Proteins of striatal synaptic membranes from wild-type mice (rows 1–396 of 2380)

Synaptic membranes were purified from the striatum of wild-type mice and analysed by label-free mass spectrometry after gel-band fractionation. These mice were the controls for a study of FBXO7, an F-box protein linked to a juvenile-onset parkinsonian-pyramidal syndrome. A synaptosome-derived membrane fraction carries presynaptic and postsynaptic membranes along with attached glial processes, myelin fragments and the mitochondria trapped in nerve terminals.

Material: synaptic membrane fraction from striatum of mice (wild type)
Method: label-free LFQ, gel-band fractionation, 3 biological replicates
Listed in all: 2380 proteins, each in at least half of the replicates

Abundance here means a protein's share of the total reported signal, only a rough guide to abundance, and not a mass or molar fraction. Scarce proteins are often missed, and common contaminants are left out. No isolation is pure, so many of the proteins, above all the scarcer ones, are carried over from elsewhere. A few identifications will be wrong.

rank	gene name	abundance (ppm)	known location
1	Mbp	42000	myelin membrane and cytoplasm
2	Atp1a2	35000	membrane and cell membrane
3	Atp5f1a	19000	mitochondrion and cell membrane
4	Slc25a4	18000	mitochondrion and membrane
5	Actg1	18000	cytoplasm and cytoskeleton
6	Atp1a3	18000	cell membrane
7	Cox6c	16000	mitochondrion
8	Atp5f1b	15000	mitochondrion
9	Cox4i1	15000	mitochondrion
10	Snap25	15000	cytoplasm and perinuclear region
11	Slc1a2	11000	cell membrane
12	Atp1b1	11000	cell membrane and apical cell membrane
13	Slc25a3	11000	mitochondrion
14	Stxbp1	11000	cytoplasm and cytosol
15	Tuba1a/Tuba3a	10000	cytoplasm and cytoskeleton
16	Cisd1	10000	mitochondrion
17	Hk1	9900	mitochondrion and cytoplasm
18	Aldoa	9300	cytoplasm and myofibril
19	Vdac1	9100	mitochondrion and cell membrane
20	Gpm6a	9000	cell membrane and cell projection
21	Ndufa4	8500	mitochondrion
22	Camk2a	8300	cytoplasm and synapse
23	Ywhaz	8200	cytoplasm and melanosome
24	Atp5me	7800	mitochondrion
25	Gnao1	7700	cell membrane and membrane
26	Cox5a	7100	mitochondrion
27	Cycs	6800	mitochondrion
28	Atp5pb	6700	mitochondrion
29	Stx1b	6500	membrane
30	Tubb4b	6400	cytoplasm and cytoskeleton
31	Mdh2	6400	mitochondrion
32	Vamp2/Vamp3	6000	cytoplasmic vesicle and secretory vesicle
33	Got2	6000	mitochondrion and cell membrane
34	Atp5pd	5700	mitochondrion
35	Gapdh	5600	cytoplasm and cytosol
36	Cltc	5300	cytoplasmic vesicle membrane and membrane
37	Syn1	5200	synapse and Golgi
38	Mtco2	5100	mitochondrion
39	Ywhae	5000	nucleus and cytoplasm
40	Syt1	4900	cytoplasmic vesicle and secretory vesicle membrane
41	Gnb1	4800	
42	Cox5b	4700	mitochondrion
43	Hspa8	4600	cytoplasm and melanosome
44	Uqcrc2	4600	mitochondrion
45	Slc6a11	4500	cell membrane
46	Atp2b2	4400	cell membrane and apical cell membrane
47	Cox6b1	4400	mitochondrion
48	Atp1b2	4100	cell membrane
49	Atp5f1c	4100	mitochondrion
50	Dpysl2	4100	cytoplasm and cytosol
51	Atp5po	4000	mitochondrion
52	Aco2	3900	mitochondrion
53	Atp6v1a	3900	cytoplasm and cytosol
54	Uqcrq	3800	mitochondrion
55	Rab3a	3700	cytoplasm and cytosol
56	Vdac2	3700	mitochondrion and membrane
57	Ncam1	3700	cell membrane
58	Slc25a5	3600	mitochondrion and membrane
59	Sptan1	3400	cytoplasm and cytoskeleton
60	Ndufa13	3300	mitochondrion and nucleus
61	Atp1a1	3300	cell membrane and basolateral cell membrane
62	Uba52/Rps27a/Ubb/…	3300	cytoplasm and nucleus
63	Uqcrc1	3200	mitochondrion
64	Thy1	3200	cell membrane
65	Uqcrb	3100	mitochondrion
66	Dynll2	3100	cytoplasm and cytoskeleton
67	Cfl1	3100	nucleus and cytoplasm
68	Sptbn1	3000	cytoplasm and cytoskeleton
69	Rac1/Rac2	2900	cell membrane and melanosome
70	Rab3c	2800	cell membrane
71	Slc25a22	2700	mitochondrion
72	Ndufs1	2700	mitochondrion
73	Eno1	2700	cytoplasm and cell membrane
74	Rab6a	2700	Golgi and cytoplasmic vesicle
75	Atp2b1	2600	cell membrane and basolateral cell membrane
76	Pkm	2600	cytoplasm and nucleus
77	Uqcrfs1	2600	mitochondrion
78	Dnm1	2500	cell membrane and membrane
79	Basp1	2500	cell membrane and cell projection
80	Sdha	2500	mitochondrion
81	Stx1a	2500	cytoplasmic vesicle and secretory vesicle
82	Ndufa6	2400	mitochondrion
83	Ldhb	2400	cytoplasm and mitochondrion
84	Nsf	2400	cytoplasm
85	Tpi1	2400	cytoplasm
86	Slc25a12	2400	mitochondrion
87	Hspe1	2400	mitochondrion
88	Cs	2400	mitochondrion
89	Dlg4	2300	cell membrane and postsynaptic density
90	Ckb	2300	cytoplasm and cytosol
91	Syngap1	2200	membrane and synapse
92	Syp	2200	cytoplasmic vesicle and secretory vesicle
93	Rab10	2200	cytoplasmic vesicle membrane and Golgi
94	Atp6v0a1	2200	cytoplasmic vesicle and clathrin-coated vesicle membrane
95	Mtatp8	2100	mitochondrion
96	Actbl2	2100	cytoplasm and cytoskeleton
97	Slc1a3	2100	cell membrane
98	Immt	2100	mitochondrion
99	Ndufs6	2100	mitochondrion
100	Hspd1	2100	mitochondrion
101	Uchl1	2000	cytoplasm and endoplasmic reticulum
102	Ahcyl1	2000	endoplasmic reticulum and cytoplasm
103	Ndufc2	2000	mitochondrion
104	Ywhag	2000	cytoplasm and cytosol
105	Atp5mk	2000	mitochondrion
106	Ndufa5	2000	mitochondrion
107	Ndufb3	2000	mitochondrion
108	Ckmt1	2000	mitochondrion
109	Atp5f1e	2000	mitochondrion
110	Atp5mg	1900	mitochondrion
111	Ap2b1	1900	cell membrane and membrane
112	Ppia	1900	cytoplasm and secreted
113	Atp5f1d	1900	mitochondrion
114	Cntn1	1800	cell membrane
115	Tomm70	1800	mitochondrion
116	Idh3a	1800	mitochondrion
117	Ndufb11	1800	mitochondrion
118	Sdhb	1800	mitochondrion
119	Camk2b	1800	cytoplasm and cytoskeleton
120	Timm9	1800	mitochondrion
121	Septin7	1800	cytoplasm and chromosome
122	Calm3/Calm2/Calm1/…	1700	cytoplasm and cytoskeleton
123	Mgst3	1700	mitochondrion
124	Ap2s1	1700	cell membrane and membrane
125	Syn2	1700	synapse
126	Nptn	1700	cell membrane and postsynaptic density
127	Sod2	1700	mitochondrion
128	Tubb2a/Tubb2b	1700	cytoplasm and cytoskeleton
129	Ndufb4	1700	mitochondrion
130	Slc3a2	1700	apical cell membrane and cell membrane
131	Arf3/Arf1/Arf2	1700	Golgi and cytoplasm
132	Phb2	1700	mitochondrion and cytoplasm
133	Ywhab	1700	cytoplasm and melanosome
134	Slc25a11	1600	mitochondrion
135	Ndufa12	1600	mitochondrion
136	Cnp	1600	membrane and melanosome
137	Syngr3	1600	cytoplasmic vesicle and secretory vesicle
138	Vdac3	1600	mitochondrion and membrane
139	Slc12a5	1600	cell membrane and cell projection
140	Ppp3ca	1600	cytoplasm and cell membrane
141	Ap2a1	1600	cell membrane and membrane
142	Ndufab1	1500	mitochondrion
143	Atp6v1b2	1500	apical cell membrane and melanosome
144	Vsnl1	1500	
145	Ndufa2	1500	mitochondrion
146	Cend1	1500	membrane
147	Gpd2	1500	mitochondrion
148	Pgam1	1500	
149	Sfxn3	1500	mitochondrion
150	Cyc1	1500	mitochondrion
151	Fkbp1a	1500	cytoplasm and cytosol
152	Mdh1	1500	cytoplasm and cytosol
153	Rab2a	1500	endoplasmic reticulum and melanosome
154	Ndufa8	1500	mitochondrion
155	Slc4a4	1400	basolateral cell membrane and cell membrane
156	Ndufv1	1400	mitochondrion
157	Rtn1	1400	endoplasmic reticulum and Golgi
158	Rab1b	1400	cytoplasm and membrane
159	Mpc1	1400	mitochondrion
160	Eno2	1300	cytoplasm and cell membrane
161	Ndufa7	1300	mitochondrion
162	Gng3	1300	cell membrane
163	Sv2a	1300	presynapse and cytoplasmic vesicle
164	Atp5pf	1300	mitochondrion
165	Dnajc5	1300	cytoplasm and cytosol
166	Atp6v1e1	1200	apical cell membrane and cytoplasmic vesicle
167	Hsp90ab1	1200	cytoplasm and melanosome
168	Glul	1200	cytoplasm and cytosol
169	Rab14	1200	recycling endosome and early endosome membrane
170	Opa1	1200	mitochondrion
171	Gng2	1200	cell membrane
172	Phb1	1200	mitochondrion and nucleus
173	Ndufs2	1200	mitochondrion
174	Rab5c	1200	cell membrane and early endosome membrane
175	Slc8a2	1200	cell membrane and basolateral cell membrane
176	Pfn2	1100	cytoplasm and cytoskeleton
177	Napb	1100	membrane
178	Glud1	1100	mitochondrion and endoplasmic reticulum
179	Nme1	1100	cytoplasm and nucleus
180	Gap43	1100	cell membrane and cell projection
181	Prdx5	1100	mitochondrion and cytoplasm
182	Ndufa10	1100	mitochondrion
183	Ap2m1	1000	cell membrane and membrane
184	Gpm6b	1000	membrane and cell membrane
185	Gja1	1000	cell membrane and cell junction
186	Rab7a	1000	cytoplasmic vesicle and phagosome membrane
187	Acat1	1000	mitochondrion
188	Dlat	1000	mitochondrion
189	Atp6v0d1	1000	membrane and lysosome
190	Eef1a2	1000	endoplasmic reticulum
191	Pgk1	1000	cytoplasm and cytosol
192	Rab11b/Rab11a	1000	recycling endosome membrane and cytoplasmic vesicle
193	Ndufs5	1000	mitochondrion
194	Gng7	990	cell membrane
195	Prdx1	980	cytoplasm
196	Slc25a23	970	mitochondrion
197	Ywhah	970	cytoplasm
198	Ndufa9	960	mitochondrion
199	Ywhaq	960	cytoplasm
200	Rtn3	950	endoplasmic reticulum and Golgi
201	Septin11	940	cytoplasm and cytoskeleton
202	Gls	920	mitochondrion and cytoplasm
203	Uqcrh	900	mitochondrion
204	Slc6a1	900	cell membrane and presynapse
205	Got1	890	cytoplasm
206	Rhob	890	late endosome membrane and cell membrane
207	Septin5	890	cytoplasm and cytoskeleton
208	Bdh1	880	mitochondrion
209	Shank3	860	cytoplasm and synapse
210	Sfxn5	860	mitochondrion
211	Chchd3	850	mitochondrion and cytoplasm
212	Pdhb	840	mitochondrion
213	Srcin1	840	cytoplasm and cytoskeleton
214	Tubb3	840	cytoplasm and cytoskeleton
215	Ndufb8	840	mitochondrion
216	Gnb2	830	cytoplasm and perinuclear region
217	Septin3	830	cytoplasm and cytoskeleton
218	Aldoc	830	
219	Slc17a7	820	cytoplasmic vesicle and secretory vesicle
220	Ctnna2	820	cell membrane and cytoplasm
221	Dld	810	mitochondrion and nucleus
222	Sv2b	800	cytoplasmic vesicle and secretory vesicle
223	Palm	800	cell membrane and cell projection
224	Gstm1	800	cytoplasm
225	Gpi	800	cytoplasm and secreted
226	Gdi1	790	cytoplasm and Golgi
227	Ndufb10	790	mitochondrion
228	Sucla2	790	mitochondrion
229	Sod1	790	cytoplasm and nucleus
230	Ndufb7	780	mitochondrion
231	Pdha1	780	mitochondrion
232	Gng12	780	cell membrane
233	Atp6v1c1	770	cytoplasmic vesicle and secretory vesicle
234	Gnai2	770	cytoplasm and cytoskeleton
235	Gria2	750	cell membrane and postsynaptic cell membrane
236	Psap	750	secreted and lysosome
237	Ctnnb1	750	cytoplasm and nucleus
238	Maob	740	mitochondrion
239	Sdhd	740	mitochondrion
240	Baiap2	730	cytoplasm and membrane
241	Ank2	730	cytoplasm and cytoskeleton
242	Tufm	730	mitochondrion
243	Hras	720	cell membrane and Golgi
244	Ap2a2	720	cell membrane and membrane
245	Homer1	690	cytoplasm and postsynaptic density
246	Abat	690	mitochondrion
247	Akap7	680	nucleus and cytoplasm
248	Rap2b	670	recycling endosome membrane
249	Bsn	670	cytoplasm and presynaptic active zone
250	Gpr37l1	670	cell membrane and cell projection
251	Atp2a2	660	endoplasmic reticulum and sarcoplasmic reticulum membrane
252	Gatd3	650	mitochondrion
253	Nfasc	650	cell membrane
254	Ppp2r1a	650	cytoplasm and nucleus
255	Rap1b	640	cell membrane and cytoplasm
256	Snca	640	cytoplasm and membrane
257	Qdpr	640	
258	Mapt	630	cytoplasm and cytosol
259	Ldha	630	cytoplasm
260	Mtch2	630	mitochondrion
261	Cyb5b	620	mitochondrion
262	Fh	620	mitochondrion and cytoplasm
263	Pacsin1	610	cytoplasm and cell projection
264	Prdx2	600	cytoplasm
265	Dpp6	600	cell membrane
266	Dlg2	600	cell membrane and postsynaptic density
267	Lrrc7	590	cytoplasm and postsynaptic density
268	Pfn1	580	cytoplasm and cytoskeleton
269	Ntm	580	cell membrane
270	Snap91	570	cell membrane and membrane
271	Oxct1	570	mitochondrion
272	Echs1	570	mitochondrion
273	Fabp3	570	cytoplasm
274	Pfkm	570	cytoplasm and cell projection
275	Lsamp	560	cell membrane
276	Septin8	560	cytoplasm and cytoskeleton
277	Syngr1	560	cytoplasmic vesicle and secretory vesicle
278	Igsf8	560	cell membrane
279	Samm50	550	mitochondrion and cytoplasm
280	Ndrg2	550	cytoplasm and perinuclear region
281	Ndufb5	540	mitochondrion
282	Tubb4a	540	cytoplasm and cytoskeleton
283	Mpc2	540	mitochondrion
284	Tppp	540	Golgi and cytoplasm
285	Ndufs4	530	mitochondrion
286	Mif	530	secreted and cytoplasm
287	Ndufb9	530	mitochondrion
288	Acsl6	530	mitochondrion and peroxisome
289	Plp1	530	cell membrane and myelin membrane
290	Gdap1	530	mitochondrion and cytoplasm
291	Rida	520	cytoplasm and nucleus
292	Hsp90aa1	510	nucleus and cytoplasm
293	Hspa9	510	mitochondrion and nucleus
294	Ogdh	500	mitochondrion and nucleus
295	Nrn1	500	cell membrane and synapse
296	Atp6v1f	500	cytoplasmic vesicle and secretory vesicle
297	Hpca	500	cytoplasm and cytosol
298	Ndufs7	500	mitochondrion
299	Hepacam	500	cytoplasm and cell membrane
300	Tuba4a	500	cytoplasm and cytoskeleton
301	Pde10a	490	cytoplasm and cytosol
302	Suclg1	490	mitochondrion
303	Cadm2	490	cell membrane and synapse
304	Erc2	490	cytoplasm and synapse
305	Ctnnd2	480	nucleus and cell junction
306	Grin2b	480	cell membrane and postsynaptic cell membrane
307	Slc2a3	480	cell membrane and perikaryon
308	Tomm20	480	mitochondrion
309	Inpp4a	480	early endosome membrane and recycling endosome membrane
310	Acot13	480	cytoplasm and cytosol
311	Cotl1	470	cytoplasm and cytoskeleton
312	Adcy5	470	cell membrane and cell projection
313	Rab35	470	cell membrane and membrane
314	Pebp1	470	cytoplasm
315	Ndufs3	470	mitochondrion
316	Bsg	460	cell membrane and photoreceptor inner segment
317	Lgi1	460	secreted and synapse
318	Apoo	460	mitochondrion and endoplasmic reticulum
319	Idh3g	460	mitochondrion
320	Atp5mf	460	mitochondrion
321	Dpp10	450	cell membrane
322	Maoa	450	mitochondrion
323	Anks1b	450	cytoplasm and nucleus
324	Prdx3	450	mitochondrion and cytoplasm
325	Ncdn	450	cytoplasm and cytosol
326	Atp6v1h	450	cytoplasmic vesicle and clathrin-coated vesicle membrane
327	Dpysl5	440	cytoplasm
328	Hadha	440	mitochondrion
329	Gnai1	440	nucleus and cytoplasm
330	Tagln3	440	
331	Anxa6	440	cytoplasm and melanosome
332	Atp6v1d	430	membrane and cytoplasmic vesicle
333	Fscn1	430	cytoplasm and cytosol
334	Nipsnap1	430	mitochondrion
335	Flot1	420	cell membrane and endosome
336	Grm3	420	cell membrane
337	Cadm3	420	cell membrane and cell junction
338	Slc32a1	420	cytoplasmic vesicle membrane and presynapse
339	Cacna2d1	420	membrane and cell membrane
340	Crmp1	420	cytoplasm and cytoskeleton
341	Canx	410	endoplasmic reticulum and mitochondrion
342	Ndufv2	410	mitochondrion
343	Map6	410	cytoplasm and cytoskeleton
344	Park7	400	cell membrane and cytoplasm
345	Ndufs8	400	mitochondrion
346	Nipsnap2	400	mitochondrion and cytoplasm
347	Ppp3r1	400	cytoplasm and cytosol
348	Aldh5a1	390	mitochondrion
349	Prrt2	390	cell membrane and presynaptic cell membrane
350	Rhoa/Rhoc	390	cell membrane and cytoplasm
351	Cit	390	cytoplasm
352	Prkcg	390	cytoplasm and perinuclear region
353	Rph3a	390	cytoplasmic vesicle and secretory vesicle
354	Ndufv3	390	mitochondrion
355	Hint1	390	cytoplasm and nucleus
356	Nrxn3	380	presynaptic cell membrane
357	Pde2a	380	cytoplasm and mitochondrion
358	Prdx6	380	cytoplasm and lysosome
359	Prkcb	380	cytoplasm and nucleus
360	Alb	370	secreted
361	Myo5a	370	
362	Sh3gl2	370	cytoplasm and membrane
363	Dlst	370	mitochondrion and nucleus
364	Rab21	370	endoplasmic reticulum and Golgi
365	Tubb5	370	cytoplasm and cytoskeleton
366	Grin1	370	cell membrane and postsynaptic cell membrane
367	Sirpa	360	membrane
368	Cap1	350	cell membrane
369	Ttyh1	350	cell membrane
370	Ina	350	
371	Auh	350	mitochondrion
372	Etfdh	350	mitochondrion
373	Timm10	350	mitochondrion
374	Synj1	350	cytoplasm and perinuclear region
375	Uqcr10	340	mitochondrion
376	Ndufa11	340	mitochondrion
377	Vps29	340	cytoplasm and membrane
378	Cdc42	340	cell membrane and midbody
379	Rtn4	340	endoplasmic reticulum and cell membrane
380	Sfxn1	340	mitochondrion
381	Dlgap3	340	cell membrane and postsynaptic density
382	Tmem65	340	cell membrane and mitochondrion
383	Ptprd	340	membrane
384	Tkt	340	
385	Cyfip2	340	cytoplasm and nucleus
386	Cd81	330	cell membrane and basolateral cell membrane
387	Camkv	330	cell membrane and cytoplasmic vesicle membrane
388	Arpc2	330	cytoplasm and cytoskeleton
389	Dstn	330	
390	Myh10	330	cell projection and lamellipodium
391	Rala	320	cell membrane and cleavage furrow
392	Septin6	320	cytoplasm and cytoskeleton
393	Map2	320	cytoplasm and cytoskeleton
394	Ran/Rasl2-9	320	nucleus and cytoplasm
395	Ly6h	320	cell membrane
396	Uba1	320	cytoplasm and mitochondrion

Membrane pumps and transporters rank near the top, including Na+/K+-ATPase alpha-2 and alpha-3 subunits and the astrocytic glutamate transporter EAAT2. Exocytosis machinery such as SNAP-25, Munc18-1 (Stxbp1), syntaxin-1B, VAMP2 and synaptotagmin-1 is also prominent. Myelin basic protein and many respiratory chain subunits rank high as well, consistent with myelin carry-over and synaptic mitochondria in a crude synaptic preparation.